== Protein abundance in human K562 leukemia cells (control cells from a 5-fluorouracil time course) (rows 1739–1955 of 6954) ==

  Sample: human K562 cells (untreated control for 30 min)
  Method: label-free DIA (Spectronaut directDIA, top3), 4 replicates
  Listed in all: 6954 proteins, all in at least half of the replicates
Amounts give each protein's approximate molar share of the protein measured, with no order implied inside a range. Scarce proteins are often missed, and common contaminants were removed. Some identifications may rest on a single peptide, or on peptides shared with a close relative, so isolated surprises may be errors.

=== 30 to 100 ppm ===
Alanine--tRNA ligase, mitochondrial (AARS2); Palmitoyl-protein thioesterase ABHD10, mitochondrial (ABHD10); Alkyldihydroxyacetonephosphate synthase, peroxisomal (AGPS); Probable RNA/DNA demethylase ALKBH6 (ALKBH6); AMP deaminase 2 (AMPD2); Ankyrin repeat and EF-hand domain-containing protein 1 (ANKEF1); Ankyrin repeat domain-containing protein 17 (ANKRD17); Apolipoprotein E (APOE).
Arginase-2, mitochondrial (ARG2); Rho guanine nucleotide exchange factor 1 (ARHGEF1); Rho guanine nucleotide exchange factor 2 (ARHGEF2); PRA1 family protein 3 (ARL6IP5); Actin-related protein 2/3 complex subunit 5 (ARPC5); Copper transport protein ATOX1 (ATOX1); Sodium/potassium-transporting ATPase subunit alpha-3 (ATP1A3); V-type proton ATPase 116 kDa subunit a 1 (ATP6V0A1).
Bromodomain-containing protein 4 (BRD4); Protein BRICK1 (BRK1); Macrophage-capping protein (CAPG); Calpain-2 catalytic subunit (CAPN2); Caspase-3 (CASP3); Caspase-6 (CASP6); Cyclin-dependent kinase 9 (CDK9); ATP-dependent Clp protease proteolytic subunit, mitochondrial (CLPP).
Lipid scramblase CLPTM1L (CLPTM1L); Cap-specific mRNA (nucleoside-2'-O-)-methyltransferase 1 (CMTR1); Cytochrome c oxidase assembly factor 6 homolog (COA6); Bifunctional coenzyme A synthase (COASY); Coilin (COIL); COP9 signalosome complex subunit 6 (COPS6); Cytochrome c oxidase subunit 6C (COX6C); Copine-8 (CPNE8).
Cleavage and polyadenylation specificity factor subunit 2 (CPSF2); Carnitine O-palmitoyltransferase 2, mitochondrial (CPT2); Casein kinase II subunit alpha' (CSNK2A2); Cancer/testis antigen family 45 member A10 (CT45A10/CT45A8/CT45A9/…); Cystathionine gamma-lyase (CTH); Lysosomal protective protein (CTSA); Spliceosome-associated protein CWC15 homolog (CWC15); Pre-mRNA-splicing factor CWC22 homolog (CWC22).
DDB1- and CUL4-associated factor 13 (DCAF13); Probable ATP-dependent RNA helicase DDX41 (DDX41); ATP-dependent RNA helicase DDX42 (DDX42); Pre-mRNA-splicing factor ATP-dependent RNA helicase DHX16 (DHX16); Probable ATP-dependent RNA helicase DHX37 (DHX37); DnaJ homolog subfamily B member 11 (DNAJB11); DnaJ homolog subfamily C member 12 (DNAJC12); Aspartyl aminopeptidase (DNPEP).
5-hydroxymethyl-dUMP N-hydrolase (DNPH1); Protein dpy-30 homolog (DPY30); Dr1-associated corepressor (DRAP1); Destrin (DSTN); Dual specificity tyrosine-phosphorylation-regulated kinase 1A (DYRK1A); 3-beta-hydroxysteroid-Delta(8),Delta(7)-isomerase (EBP); Elongation factor 1-alpha 2 (EEF1A2); Interferon-induced, double-stranded RNA-activated protein kinase (EIF2AK2).
Translation initiation factor eIF2B subunit gamma (EIF2B3); Echinoderm microtubule-associated protein-like 2 (EML2); Endonuclease G, mitochondrial (ENDOG); Alpha-endosulfine (ENSA); Exosome complex component RRP40 (EXOSC3); Exosome complex component RRP41 (EXOSC4); Exosome complex component RRP42 (EXOSC7); Junctional adhesion molecule A (F11R).
Peptidyl-prolyl cis-trans isomerase FKBP9 (FKBP9); RNA-binding protein FXR1 (FXR1); Polypeptide N-acetylgalactosaminyltransferase 2 (GALNT2); Guanidinoacetate N-methyltransferase (GAMT); Transcriptional repressor p66-alpha (GATAD2A); Glutaryl-CoA dehydrogenase, mitochondrial (GCDH); GMP reductase 1 (GMPR); Guanine nucleotide-binding protein G(I)/G(S)/G(T) subunit beta-2 (GNB2).
Golgin subfamily B member 1 (GOLGB1); GPI-anchor transamidase component GPAA1 (GPAA1); G-protein coupled bile acid receptor 1 (GPBAR1); General transcription factor IIF subunit 2 (GTF2F2); General transcription factor 3C polypeptide 5 (GTF3C5); 5'-deoxynucleotidase HDDC2 (HDDC2); Heme-binding protein 2 (HEBP2); 3-hydroxyisobutyrate dehydrogenase, mitochondrial (HIBADH).
Hydroxymethylglutaryl-CoA synthase, cytoplasmic (HMGCS1); Hippocalcin-like protein 1 (HPCAL1); Heat shock factor-binding protein 1 (HSBP1); Very-long-chain 3-oxoacyl-CoA reductase (HSD17B12); Serine protease HTRA2, mitochondrial (HTRA2); Intercellular adhesion molecule 1 (ICAM1); Immediate early response 3-interacting protein 1 (IER3IP1); Intraflagellar transport protein 25 homolog (IFT25).
Insulin-like growth factor 2 mRNA-binding protein 2 (IGF2BP2); Importin-11 (IPO11); Bifunctional arginine demethylase and lysyl-hydroxylase JMJD6 (JMJD6); Kinesin light chain 2 (KLC2); Kinesin light chain 4 (KLC4); Importin subunit alpha-4 (KPNA3); KRR1 small subunit processome component homolog (KRR1); Kynurenine--oxoglutarate transaminase 3 (KYAT3).
DNA ligase 3 (LIG3); Lipopolysaccharide-responsive and beige-like anchor protein (LRBA); Alpha-2-macroglobulin receptor-associated protein (LRPAP1); Luc7-like protein 3 (LUC7L3); Acyl-protein thioesterase 2 (LYPLA2); MARCKS-related protein (MARCKSL1); Migration and invasion enhancer 1 (MIEN1); Large ribosomal subunit protein bL19m (MRPL19).
Small ribosomal subunit protein uS15m (MRPS15); Small ribosomal subunit protein mS31 (MRPS31); Small ribosomal subunit protein bS6m (MRPS6); Mitochondrial fission process protein 1 (MTFP1); Monofunctional C1-tetrahydrofolate synthase, mitochondrial (MTHFD1L); Metaxin-1 (MTX1); Condensin complex subunit 1 (NCAPD2); Condensin complex subunit 3 (NCAPG).
Nuclear cap-binding protein subunit 2 (NCBP2); Protein NDRG3 (NDRG3); NADH dehydrogenase [ubiquinone] 1 alpha subcomplex subunit 8 (NDUFA8); NADH dehydrogenase [ubiquinone] 1 beta subcomplex subunit 8, mitochondrial (NDUFB8); Adaptin ear-binding coat-associated protein 2 (NECAP2); Ubiquitin-like protein NEDD8 (NEDD8); Na(+)/H(+) exchange regulatory cofactor NHE-RF1 (NHERF1); Protein NipSnap homolog 3A (NIPSNAP3A).
Nucleolar complex protein 3 homolog (NOC3L); Nucleolar protein 6 (NOL6); Nucleolar protein 14 (NOP14); Tudor-interacting repair regulator protein (NUDT16L1); Diphosphoinositol polyphosphate phosphohydrolase 1 (NUDT3); Nuclear pore complex protein Nup107 (NUP107); Nuclear pore complex protein Nup153 (NUP153); Nuclear pore complex protein Nup88 (NUP88).
Dynamin-like GTPase OPA1, mitochondrial (OPA1); Oxysterol-binding protein-related protein 9 (OSBPL9); Pterin-4-alpha-carbinolamine dehydratase (PCBD1); Pericentriolar material 1 protein (PCM1); Ethanolamine-phosphate cytidylyltransferase (PCYT2); Sister chromatid cohesion protein PDS5 homolog A (PDS5A); Proline-, glutamic acid- and leucine-rich protein 1 (PELP1); Xaa-Pro dipeptidase (PEPD).
Prefoldin subunit 4 (PFDN4); PHD finger protein 6 (PHF6); GPI-anchor transamidase (PIGK); Peptidyl-prolyl cis-trans isomerase NIMA-interacting 1 (PIN1); Phosphatidylinositol 5-phosphate 4-kinase type-2 gamma (PIP4K2C); PITH domain-containing protein 1 (PITHD1); Plakophilin-3 (PKP3); Protein PML (PML).
DNA polymerase delta catalytic subunit (POLD1); Peptidyl-prolyl cis-trans isomerase F, mitochondrial (PPIF); RING-type E3 ubiquitin-protein ligase PPIL2 (PPIL2); Palmitoyl-protein thioesterase 1 (PPT1); cAMP-dependent protein kinase type I-alpha regulatory subunit (PRKAR1A); Protein kinase C beta type (PRKCB); Protein PRRC1 (PRRC1); PC4 and SFRS1-interacting protein (PSIP1).
Small ribosomal subunit protein mS39 (PTCD3); Tyrosine-protein phosphatase non-receptor type 11 (PTPN11); Tyrosine-protein phosphatase non-receptor type 23 (PTPN23); Putative peptidyl-tRNA hydrolase PTRHD1 (PTRHD1); Periodic tryptophan protein 1 homolog (PWP1); Ras-related protein Rab-5C (RAB5C); Ran-binding protein 3 (RANBP3); Retinoblastoma-binding protein 5 (RBBP5).
RNA-binding protein 12 (RBM12); RNA-binding protein 42 (RBM42); RNA 3'-terminal phosphate cyclase-like protein (RCL1); Retinol dehydrogenase 11 (RDH11); Receptor expression-enhancing protein 5 (REEP5); Transcription factor p65 (RELA); 2-iminobutanoate/2-iminopropanoate deaminase (RIDA); Regulator of microtubule dynamics protein 1 (RMDN1).
Ribonuclease T2 (RNASET2); U3 small nucleolar RNA-interacting protein 2 (RRP9); U4/U6.U5 tri-snRNP-associated protein 1 (SART1); Protein transport protein Sec23A (SEC23A); Selenide, water dikinase 1 (SEPHS1); Septin-2 (SEPTIN2); Splicing factor 3A subunit 2 (SF3A2); Splicing factor 3B subunit 4 (SF3B4).
Vesicular glutamate transporter 1 (SLC17A7); SLC35A4 upstream open reading frame protein (SLC35A4); Ribosome biogenesis protein SLX9 homolog (SLX9); Stromal membrane-associated protein 2 (SMAP2); SWI/SNF-related matrix-associated actin-dependent regulator of chromatin subfamily B member 1 (SMARCB1); SWI/SNF complex subunit SMARCC1 (SMARCC1); Structural maintenance of chromosomes protein 3 (SMC3); Sorting nexin-12 (SNX12).
Sorting nexin-5 (SNX5); Sorting nexin-6 (SNX6); Protein SON (SON); Sortilin (SORT1); Signal recognition particle 19 kDa protein (SRP19); Serine/arginine-rich splicing factor 11 (SRSF11); Serine/arginine-rich splicing factor 5 (SRSF5); Signal transducer and activator of transcription 3 (STAT3).
Syntaxin-7 (STX7); Protein SGT1 homolog (SUGT1); Synaptogyrin-2 (SYNGR2); Deoxyribonuclease TATDN1 (TATDN1); TBC1 domain family member 13 (TBC1D13); TBC1 domain family member 15 (TBC1D15); Dimethyladenosine transferase 2, mitochondrial (TFB2M); Transferrin receptor protein 2 (TFR2).
THUMP domain-containing protein 1 (THUMPD1); Translation machinery-associated protein 16 (TMA16); Transmembrane protein 126A (TMEM126A); Protein kish-A (TMEM167A); Transmembrane protein 214 (TMEM214); Transmembrane protein 43 (TMEM43); Tropomodulin-1 (TMOD1); Transportin-3 (TNPO3).
Tripeptidyl-peptidase 2 (TPP2); Pre-rRNA-processing protein TSR1 homolog (TSR1); Small subunit processome component 20 homolog (UTP20); WD repeat-containing protein 82 (WDR82); Pre-mRNA-splicing factor SYF1 (XAB2); Exportin-7 (XPO7); Zinc finger CCCH domain-containing protein 15 (ZC3H15); CAAX prenyl protease 1 homolog (ZMPSTE24).
Zyxin (ZYX).